**Palmitoyl-CoA**

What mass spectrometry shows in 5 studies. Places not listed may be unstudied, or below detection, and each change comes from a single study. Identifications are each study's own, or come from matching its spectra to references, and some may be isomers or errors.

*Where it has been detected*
- right ventricle (Rattus norvegicus) | 2 studies
- cultured cells (Trypanosoma brucei brucei) | 2 studies
- embryo (Danio rerio) | 1 study
- BT-474 cells (Homo sapiens) | 1 study
- CAL-120 cells (Homo sapiens) | 1 study
- HCC1806 cells (Homo sapiens) | 1 study
- Hs 578T cells (Homo sapiens) | 1 study
- MDA-MB-468 cells (Homo sapiens) | 1 study
- brain (Mus musculus) | 1 study
- heart (Mus musculus) | 1 study
- liver (Mus musculus) | 1 study

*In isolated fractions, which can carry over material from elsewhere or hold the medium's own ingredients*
- BT-474 cells, culture medium (Homo sapiens) | 1 study

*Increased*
- right ventricular free wall of adult male rats; SC144 vs vehicle, both in monocrotaline rats: 1.6× (n=10)

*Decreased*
- human BT-474 breast cancer cells; 5 uM TVB-2640 vs untreated: 13× (n=3)
- human BT-474 breast cancer cells; 5 uM TVB-3166 vs untreated: 7.7× (n=3)
- human BT-474 breast cancer cells; 0.05 µM rotenone vs untreated (24 h): 1.9× (n=3)
- human BT-474 breast cancer cells; 0.1 µM rotenone vs untreated (24 h): 1.8× (n=3)
- human BT-474 breast cancer cells; 1 µM rotenone vs untreated (24 h): 3.7× (n=3)
- human BT-474 breast cancer cells; 2 µM rotenone vs untreated (24 h): 2.6× (n=3); this study has 3 more such comparisons
- human BT-474 breast cancer cells; 10 µM Fasnall vs vehicle: 1.9× (n=3)
- human BT-474 breast cancer cells; 20 µM Fasnall vs vehicle: 2.6× (n=3)
- human BT-474 breast cancer cells; 40 µM Fasnall vs vehicle: 3.4× (n=3)
- human BT-474 breast cancer cells; 200 nM GSK2194069 vs vehicle control: 3.7× (n=3)
- human BT-474 breast cancer cells; 500 nM GSK2194069 vs vehicle control: 5.1× (n=3)
- cultured bloodstream-form Trypanosoma brucei brucei strain 427 cells; MIPS15 (1 µM, 5 h) vs DMSO: 2.2× (n=4)